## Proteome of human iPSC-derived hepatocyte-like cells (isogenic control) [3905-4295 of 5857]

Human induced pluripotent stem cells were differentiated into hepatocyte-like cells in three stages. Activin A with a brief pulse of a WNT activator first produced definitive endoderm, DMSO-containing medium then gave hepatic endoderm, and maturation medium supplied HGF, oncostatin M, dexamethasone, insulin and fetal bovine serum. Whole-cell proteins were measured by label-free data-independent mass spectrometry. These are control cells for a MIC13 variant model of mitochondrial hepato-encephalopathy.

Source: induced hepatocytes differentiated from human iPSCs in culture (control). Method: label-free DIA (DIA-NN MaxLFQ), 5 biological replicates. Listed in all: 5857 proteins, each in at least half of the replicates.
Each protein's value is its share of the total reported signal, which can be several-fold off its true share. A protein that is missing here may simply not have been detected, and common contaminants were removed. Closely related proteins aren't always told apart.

symbol	description	abundance (ppm)
DSC2	Desmocollin-2	24
GPHN	Gephyrin	24
MCM3AP	Germinal-center associated nuclear protein	24
SV2A	Synaptic vesicle glycoprotein 2A	24
ARMC8	Armadillo repeat-containing protein 8	24
EPS15	Epidermal growth factor receptor substrate 15	24
MTUS1	Microtubule-associated tumor suppressor 1	24
STAT2	Signal transducer and activator of transcription 2	24
INTS2	Integrator complex subunit 2	24
NOS1AP	Carboxyl-terminal PDZ ligand of neuronal nitric oxide synthase protein	24
CCDC93	Coiled-coil domain-containing protein 93	24
ZC3H7B	Zinc finger CCCH domain-containing protein 7B	24
YBX2	Y-box-binding protein 2	24
CHPF	Chondroitin sulfate synthase 2	24
TIMM22	Mitochondrial import inner membrane translocase subunit Tim22	24
USP24	Ubiquitin carboxyl-terminal hydrolase 24	24
EEPD1	Endonuclease/exonuclease/phosphatase family domain-containing protein 1	24
CHMP6	Charged multivesicular body protein 6	24
ITPR2	Inositol 1,4,5-trisphosphate-gated calcium channel ITPR2	23
ZC3H7A	Zinc finger CCCH domain-containing protein 7A	23
INTS7	Integrator complex subunit 7	23
MED11	Mediator of RNA polymerase II transcription subunit 11	23
PMM2	Phosphomannomutase 2	23
DCUN1D1	DCN1-like protein 1	23
FYCO1	FYVE and coiled-coil domain-containing protein 1	23
SELENOK	Selenoprotein K	23
DHX16	Pre-mRNA-splicing factor ATP-dependent RNA helicase DHX16	23
BOD1L1	Biorientation of chromosomes in cell division protein 1-like 1	23
ARAP1	Arf-GAP with Rho-GAP domain, ANK repeat and PH domain-containing protein 1	23
MTFP1	Mitochondrial fission process protein 1	23
RHBDD3	Rhomboid domain-containing protein 3	23
FNBP4	Formin-binding protein 4	23
DYNLT1	Dynein light chain Tctex-type 1	23
MEMO1	Protein MEMO1	23
C6orf120	UPF0669 protein C6orf120	23
SMAP1	Stromal membrane-associated protein 1	23
TMEM161A	Transmembrane protein 161A	23
AFTPH	Aftiphilin	23
SNX8	Sorting nexin-8	23
AAMP	Angio-associated migratory cell protein	23
TBL1X	F-box-like/WD repeat-containing protein TBL1X	23
SCARF2	Scavenger receptor class F member 2	23
TRIR	Telomerase RNA component interacting RNase	23
NRBF2	Nuclear receptor-binding factor 2	23
OBSL1	Obscurin-like protein 1	23
N4BP2	NEDD4-binding protein 2	23
TSNAX	Translin-associated protein X	23
GIT1	ARF GTPase-activating protein GIT1	23
HOOK2	Protein Hook homolog 2	23
SF3B6	Splicing factor 3B subunit 6	23
DDX10	Probable ATP-dependent RNA helicase DDX10	23
LRRC57	Leucine-rich repeat-containing protein 57	23
GDPD1	Lysophospholipase D GDPD1	23
HNRNPA1L2	Heterogeneous nuclear ribonucleoprotein A1-like 2	23
TSR1	Pre-rRNA-processing protein TSR1 homolog	23
IGSF8	Immunoglobulin superfamily member 8	23
RICTOR	Rapamycin-insensitive companion of mTOR	23
IREB2	Iron-responsive element-binding protein 2	23
EHD2	EH domain-containing protein 2	23
RTL8C	Retrotransposon Gag-like protein 8C	23
SFSWAP	Splicing factor, suppressor of white-apricot homolog	23
EPDR1	Mammalian ependymin-related protein 1	23
PCYOX1L	Prenylcysteine oxidase 1-like	23
INTS12	Integrator complex subunit 12	23
VANGL1	Vang-like protein 1	23
PDE4DIP	Myomegalin	23
THEM6	Protein THEM6	23
RBMS2	RNA-binding motif, single-stranded-interacting protein 2	23
HDDC2	5'-deoxynucleotidase HDDC2	23
PARP16	Protein mono-ADP-ribosyltransferase PARP16	23
VPS52	Vacuolar protein sorting-associated protein 52 homolog	23
CLIC6	Chloride intracellular channel protein 6	23
DIP2B	Disco-interacting protein 2 homolog B	23
VCAN	Versican core protein	23
LHPP	Phospholysine phosphohistidine inorganic pyrophosphate phosphatase	23
STK11IP	Serine/threonine-protein kinase 11-interacting protein	23
STEAP3	Metalloreductase STEAP3	23
CHMP2B	Charged multivesicular body protein 2b	23
TUFT1	Tuftelin	23
FAM83B	Protein FAM83B	23
GFUS	GDP-L-fucose synthase	23
GALNT4	Polypeptide N-acetylgalactosaminyltransferase 4	23
KIFBP	KIF-binding protein	23
MGAT5	Alpha-1,6-mannosylglycoprotein 6-beta-N-acetylglucosaminyltransferase A	23
HEG1	Protein HEG homolog 1	23
BAIAP2	BAR/IMD domain-containing adapter protein 2	23
COL5A1	Collagen alpha-1(V) chain	23
TIGAR	Fructose-2,6-bisphosphatase TIGAR	22
CNNM4	Metal transporter CNNM4	22
MID1	E3 ubiquitin-protein ligase Midline-1	22
LSM14B	Protein LSM14 homolog B	22
RBM15B	Putative RNA-binding protein 15B	22
NBN	Nibrin	22
HYPK	Huntingtin-interacting protein K	22
CNOT7	CCR4-NOT transcription complex subunit 7	22
WASH3P/WASH2P	Putative WAS protein family homolog 3	22
TCAF1	TRPM8 channel-associated factor 1	22
HDAC1	Histone deacetylase 1	22
VPS41	Vacuolar protein sorting-associated protein 41 homolog	22
CDR2L	Cerebellar degeneration-related protein 2-like	22
TMA16	Translation machinery-associated protein 16	22
DHRS3	Short-chain dehydrogenase/reductase 3	22
LDHD	Probable D-lactate dehydrogenase, mitochondrial	22
SNX19	Sorting nexin-19	22
FAF1	FAS-associated factor 1	22
MYCBP	c-Myc-binding protein	22
NUDT19	Acyl-coenzyme A diphosphatase NUDT19	22
INAVA	Innate immunity activator protein	22
MCRIP1	Mapk-regulated corepressor-interacting protein 1	22
ARL2	ADP-ribosylation factor-like protein 2	22
GLS2	Glutaminase liver isoform, mitochondrial	22
PPP1R13L	RelA-associated inhibitor	22
COL1A2	Collagen alpha-2(I) chain	22
CLN3	Battenin	22
FAM3A	Protein FAM3A	22
PLCG1	1-phosphatidylinositol 4,5-bisphosphate phosphodiesterase gamma-1	22
FRG1	Protein FRG1	22
TSSC4	U5 small nuclear ribonucleoprotein TSSC4	22
CMC1	COX assembly mitochondrial protein homolog	22
MIOS	GATOR2 complex protein MIOS	22
PACS1	Phosphofurin acidic cluster sorting protein 1	22
SPG21	Maspardin	22
SBF1	Myotubularin-related protein 5	22
NR2F6	Nuclear receptor subfamily 2 group F member 6	22
ERCC2	General transcription and DNA repair factor IIH helicase subunit XPD	22
FAM107B	Protein FAM107B	22
ALKBH1	Nucleic acid dioxygenase ALKBH1	22
PHF6	PHD finger protein 6	22
ITGA1	Integrin alpha-1	22
FKBP15	FK506-binding protein 15	22
BABAM2	BRISC and BRCA1-A complex member 2	22
VIPAS39	Spermatogenesis-defective protein 39 homolog	22
ZPR1	Zinc finger protein ZPR1	22
PKN2	Serine/threonine-protein kinase N2	22
CRYM	Ketimine reductase mu-crystallin	22
WDR55	WD repeat-containing protein 55	22
PTDSS1	Phosphatidylserine synthase 1	22
TCIRG1	V-type proton ATPase 116 kDa subunit a 3	22
MARCHF5	E3 ubiquitin-protein ligase MARCHF5	22
ADCY6	Adenylate cyclase type 6	22
RMND5A	E3 ubiquitin-protein transferase RMND5A	22
RNFT1	E3 ubiquitin-protein ligase RNFT1	22
PCDH1	Protocadherin-1	22
FTO	Alpha-ketoglutarate-dependent dioxygenase FTO	22
PUS1	Pseudouridylate synthase 1 homolog	22
DERPC	Decreased expression in renal and prostate cancer protein	22
TRAPPC6B	Trafficking protein particle complex subunit 6B	22
MXRA7	Matrix-remodeling-associated protein 7	22
GSS	Glutathione synthetase	22
POM121C	Nuclear envelope pore membrane protein POM 121C	22
MTERF4	Transcription termination factor 4, mitochondrial	22
FAM83F	Protein FAM83F	22
ELP2	Elongator complex protein 2	22
GALNT11	Polypeptide N-acetylgalactosaminyltransferase 11	22
MED31	Mediator of RNA polymerase II transcription subunit 31	22
ACP3	Prostatic acid phosphatase	22
UBXN7	UBX domain-containing protein 7	22
USP30	Ubiquitin carboxyl-terminal hydrolase 30	22
ANAPC1	Anaphase-promoting complex subunit 1	22
TIMM21	Mitochondrial import inner membrane translocase subunit Tim21	22
CLP1	Polyribonucleotide 5'-hydroxyl-kinase Clp1	22
ZGPAT	Zinc finger CCCH-type with G patch domain-containing protein	22
TRMT1L	tRNA (guanine(27)-N(2))-dimethyltransferase	22
PTRHD1	Putative peptidyl-tRNA hydrolase PTRHD1	22
LMF1	Lipase maturation factor 1	21
NUDT16L1	Tudor-interacting repair regulator protein	21
RALGAPB	Ral GTPase-activating protein subunit beta	21
BCAT1	Branched-chain-amino-acid aminotransferase, cytosolic	21
MARVELD3	MARVEL domain-containing protein 3	21
GPR39	G-protein coupled receptor 39	21
SH3TC1	SH3 domain and tetratricopeptide repeat-containing protein 1	21
FHIP1B	FHF complex subunit HOOK-interacting protein 1B	21
ARHGAP42	Rho GTPase-activating protein 42	21
GDE1	Glycerophosphodiester phosphodiesterase 1	21
GHITM	Growth hormone-inducible transmembrane protein	21
PPM1H	Protein phosphatase 1H	21
F2RL1	Proteinase-activated receptor 2	21
PIP4P1	Type 1 phosphatidylinositol 4,5-bisphosphate 4-phosphatase	21
CRELD2	Protein disulfide isomerase CRELD2	21
RAB12	Ras-related protein Rab-12	21
PIGG	GPI ethanolamine phosphate transferase 2, catalytic subunit	21
GGA1	ADP-ribosylation factor-binding protein GGA1	21
PRPF38A	Pre-mRNA-splicing factor 38A	21
EIPR1	EARP and GARP complex-interacting protein 1	21
KIF1C	Kinesin-like protein KIF1C	21
PEX6	Peroxisomal ATPase PEX6	21
EXT1	Exostosin-1	21
NELFA	Negative elongation factor A	21
PEX10	Peroxisome biogenesis factor 10	21
RNF214	RING finger protein 214	21
CNOT3	CCR4-NOT transcription complex subunit 3	21
POLRMT	DNA-directed RNA polymerase, mitochondrial	21
NFKB2	Nuclear factor NF-kappa-B p100 subunit	21
PKP3	Plakophilin-3	21
DMAP1	DNA methyltransferase 1-associated protein 1	21
SLC20A2	Sodium-dependent phosphate transporter 2	21
EFR3A	Protein EFR3 homolog A	21
TOP2B	DNA topoisomerase 2-beta	21
ABCC5	ATP-binding cassette sub-family C member 5	21
TJP3	Tight junction protein ZO-3	21
FGD4	FYVE, RhoGEF and PH domain-containing protein 4	21
LHFPL2	LHFPL tetraspan subfamily member 2 protein	21
MED8	Mediator of RNA polymerase II transcription subunit 8	21
TRAPPC10	Trafficking protein particle complex subunit 10	21
AIDA	Axin interactor, dorsalization-associated protein	21
DBR1	Lariat debranching enzyme	21
P3H4	Endoplasmic reticulum protein SC65	21
EFNB1	Ephrin-B1	21
C11orf52	Uncharacterized protein C11orf52	21
TPCN1	Two pore channel protein 1	21
PUM2	Pumilio homolog 2	21
BCL2L13	Bcl-2-like protein 13	21
TYW1	S-adenosyl-L-methionine-dependent tRNA 4-demethylwyosine synthase TYW1	21
SDAD1	Protein SDA1 homolog	21
RALBP1	RalA-binding protein 1	21
L1TD1	LINE-1 type transposase domain-containing protein 1	21
YBX3	Y-box-binding protein 3	21
HERPUD1	Homocysteine-responsive endoplasmic reticulum-resident ubiquitin-like domain member 1 protein	21
VPS26B	Vacuolar protein sorting-associated protein 26B	21
PIH1D1	PIH1 domain-containing protein 1	21
ZBTB7B	Zinc finger and BTB domain-containing protein 7B	21
PKP4	Plakophilin-4	21
EXOSC7	Exosome complex component RRP42	21
MCMBP	Mini-chromosome maintenance complex-binding protein	21
NCOR2	Nuclear receptor corepressor 2	21
DENND4C	DENN domain-containing protein 4C	21
MPI	Mannose-6-phosphate isomerase	21
KDELR3	ER lumen protein-retaining receptor 3	21
ABCF3	ATP-binding cassette sub-family F member 3	21
DEPTOR	DEP domain-containing mTOR-interacting protein	21
PHF3	PHD finger protein 3	21
PNPLA8	Calcium-independent phospholipase A2-gamma	21
SGSM3	Small G protein signaling modulator 3	21
PMM1	Phosphomannomutase 1	21
AGA	N(4)-(beta-N-acetylglucosaminyl)-L-asparaginase	21
NIBAN1	Protein Niban 1	21
WNT11	Protein Wnt-11	21
SIPA1L3	Signal-induced proliferation-associated 1-like protein 3	21
NOB1	RNA-binding protein NOB1	21
EHBP1	EH domain-binding protein 1	21
SLTM	SAFB-like transcription modulator	21
CHST9	Carbohydrate sulfotransferase 9	21
TAOK2	Serine/threonine-protein kinase TAO2	21
METTL15	12S rRNA N(4)-cytidine methyltransferase METTL15	21
ATG16L1	Autophagy-related protein 16-1	21
ANKRD13A	Ankyrin repeat domain-containing protein 13A	21
CDKN2AIP	CDKN2A-interacting protein	21
AHNAK2	Protein AHNAK2	21
CLDN7	Claudin-7	21
NAPRT	Nicotinate phosphoribosyltransferase	21
SYNE3	Nesprin-3	21
B3GALT6	Beta-1,3-galactosyltransferase 6	21
SGMS1	Phosphatidylcholine:ceramide cholinephosphotransferase 1	21
SUPT4H1	Transcription elongation factor SPT4	21
COL2A1	Collagen alpha-1(II) chain	20
SLC25A42	Mitochondrial coenzyme A transporter SLC25A42	20
TDG	G/T mismatch-specific thymine DNA glycosylase	20
ECSIT	Evolutionarily conserved signaling intermediate in Toll pathway, mitochondrial	20
ATP13A3	Polyamine-transporting ATPase 13A3	20
LIMD1	LIM domain-containing protein 1	20
TDRP	Testis development-related protein	20
TAP2	Antigen peptide transporter 2	20
RPP40	Ribonuclease P protein subunit p40	20
DDHD2	Triacylglycerol hydrolase DDHD2	20
OSTM1	Osteopetrosis-associated transmembrane protein 1	20
MGLL	Monoglyceride lipase	20
UBQLN4	Ubiquilin-4	20
ARAF	Serine/threonine-protein kinase A-Raf	20
REPS1	RalBP1-associated Eps domain-containing protein 1	20
MEPCE	7SK snRNA methylphosphate capping enzyme	20
SLC46A1	Proton-coupled folate transporter	20
MKI67	Proliferation marker protein Ki-67	20
COL12A1	Collagen alpha-1(XII) chain	20
SCYL2	SCY1-like protein 2	20
TP53BP2	Apoptosis-stimulating of p53 protein 2	20
ST6GAL1	Beta-galactoside alpha-2,6-sialyltransferase 1	20
BIRC6	Dual E2 ubiquitin-conjugating enzyme/E3 ubiquitin-protein ligase BIRC6	20
ARL14EP	ARL14 effector protein	20
GNL1	Guanine nucleotide-binding protein-like 1	20
RPAP3	RNA polymerase II-associated protein 3	20
INTS9	Integrator complex subunit 9	20
TNPO3	Transportin-3	20
SRXN1	Sulfiredoxin-1	20
THOC1	THO complex subunit 1	20
LRCH3	DISP complex protein LRCH3	20
POLR1E	DNA-directed RNA polymerase I subunit RPA49	20
OVCA2	Esterase OVCA2	20
PLTP	Phospholipid transfer protein	20
NELFB	Negative elongation factor B	20
MAP9	Microtubule-associated protein 9	20
MGRN1	E3 ubiquitin-protein ligase MGRN1	20
TOMM34	Mitochondrial import receptor subunit TOM34	20
SOAT2	Sterol O-acyltransferase 2	20
GTF2B	Transcription initiation factor IIB	20
TMC4	Voltage-gated chloride channel TMC4	20
VEZT	Vezatin	20
SLC25A30	Kidney mitochondrial carrier protein 1	20
MSTO1	Protein misato homolog 1	20
HPN	Serine protease hepsin	20
GIPC2	PDZ domain-containing protein GIPC2	20
OXSR1	Serine/threonine-protein kinase OSR1	20
XYLT2	Xylosyltransferase 2	20
POGZ	Pogo transposable element with ZNF domain	20
NOL7	U3 small nucleolar RNA-associated protein NOL7	20
SWAP70	Switch-associated protein 70	20
CDKAL1	Threonylcarbamoyladenosine tRNA methylthiotransferase	20
SRA1	Steroid receptor RNA activator 1	20
ATP11B	Phospholipid-transporting ATPase IF	20
STAM2	Signal transducing adapter molecule 2	20
PHKB	Phosphorylase b kinase regulatory subunit beta	20
CCM2	Cerebral cavernous malformations 2 protein	20
CSK	Tyrosine-protein kinase CSK	20
SPIRE1	Protein spire homolog 1	20
DBI	Acyl-CoA-binding protein	20
ABCB8	Mitochondrial potassium channel ATP-binding subunit	20
HIF1AN	Hypoxia-inducible factor 1-alpha inhibitor	20
DHRS13	Dehydrogenase/reductase SDR family member 13	20
SENP1	Sentrin-specific protease 1	20
PI4KB	Phosphatidylinositol 4-kinase beta	20
CFB	Complement factor B	20
SNX15	Sorting nexin-15	20
CBLL1	E3 ubiquitin-protein ligase Hakai	20
HYCC1	Hyccin	20
MDC1	Mediator of DNA damage checkpoint protein 1	19
GATAD2B	Transcriptional repressor p66-beta	19
POLR3E	DNA-directed RNA polymerase III subunit RPC5	19
CUTC	Copper homeostasis protein cutC homolog	19
KRIT1	Krev interaction trapped protein 1	19
MED14	Mediator of RNA polymerase II transcription subunit 14	19
CHST3	Carbohydrate sulfotransferase 3	19
ARHGEF7	Rho guanine nucleotide exchange factor 7	19
UQCC4	Ubiquinol-cytochrome c reductase complex assembly factor 4	19
RPTOR	Regulatory-associated protein of mTOR	19
VTA1	Vacuolar protein sorting-associated protein VTA1 homolog	19
SLC39A10	Zinc transporter ZIP10	19
ELF1	ETS-related transcription factor Elf-1	19
EHMT1	Histone-lysine N-methyltransferase EHMT1	19
TTC13	Tetratricopeptide repeat protein 13	19
TBC1D9B	TBC1 domain family member 9B	19
TXNIP	Thioredoxin-interacting protein	19
GRB7	Growth factor receptor-bound protein 7	19
DHX32	Putative pre-mRNA-splicing factor ATP-dependent RNA helicase DHX32	19
ZC3H13	Zinc finger CCCH domain-containing protein 13	19
MED27	Mediator of RNA polymerase II transcription subunit 27	19
PATL1	Protein PAT1 homolog 1	19
TIPRL	TIP41-like protein	19
MCAM	Cell surface glycoprotein MUC18	19
ZC3H18	Zinc finger CCCH domain-containing protein 18	19
CNOT9	CCR4-NOT transcription complex subunit 9	19
EFHD2	EF-hand domain-containing protein D2	19
LONP2	Lon protease homolog 2, peroxisomal	19
CHM	Rab proteins geranylgeranyltransferase component A 1	19
TBC1D5	TBC1 domain family member 5	19
PPAT	Amidophosphoribosyltransferase	19
NELFE	Negative elongation factor E	19
VCPIP1	Deubiquitinating protein VCPIP1	19
GALNT3	Polypeptide N-acetylgalactosaminyltransferase 3	19
SMAD5	Mothers against decapentaplegic homolog 5	19
SLC4A1AP	Kanadaptin	19
WASH6P	WAS protein family homolog 6	19
SYNRG	Synergin gamma	19
GOLPH3L	Golgi phosphoprotein 3-like	19
PEX13	Peroxisomal membrane protein PEX13	19
METTL13	eEF1A lysine and N-terminal methyltransferase	19
CUSTOS	Protein CUSTOS	19
PHKG2	Phosphorylase b kinase gamma catalytic chain, liver/testis isoform	19
GPR180	Integral membrane protein GPR180	19
AARSD1	Alanyl-tRNA editing protein Aarsd1	19
HIC2	Hypermethylated in cancer 2 protein	19
UBXN6	UBX domain-containing protein 6	19
UNC119	Protein unc-119 homolog A	19
CPEB4	Cytoplasmic polyadenylation element-binding protein 4	19
RRP7A	Ribosomal RNA-processing protein 7 homolog A	19
SLC9A1	Sodium/hydrogen exchanger 1	19
USP22	Ubiquitin carboxyl-terminal hydrolase 22	19
SLC43A2	Large neutral amino acids transporter small subunit 4	19
TRA2A	Transformer-2 protein homolog alpha	19
ST3GAL6	Type 2 lactosamine alpha-2,3-sialyltransferase	19
ILKAP	Integrin-linked kinase-associated serine/threonine phosphatase 2C	19
WDR41	WD repeat-containing protein 41	19
INTS4	Integrator complex subunit 4	19
MTHFS	5-formyltetrahydrofolate cyclo-ligase	19
TIA1	Cytotoxic granule associated RNA binding protein TIA1	19
ARMH3	Armadillo-like helical domain-containing protein 3	19
CRYZL1	Quinone oxidoreductase-like protein 1	19
PTPN14	Tyrosine-protein phosphatase non-receptor type 14	19
CHST14	Carbohydrate sulfotransferase 14	19
ATP9B	Probable phospholipid-transporting ATPase IIB	19
SHROOM2	Protein Shroom2	19
SH3BP1	SH3 domain-binding protein 1	19
ASMTL	Probable bifunctional dTTP/UTP pyrophosphatase/methyltransferase protein	19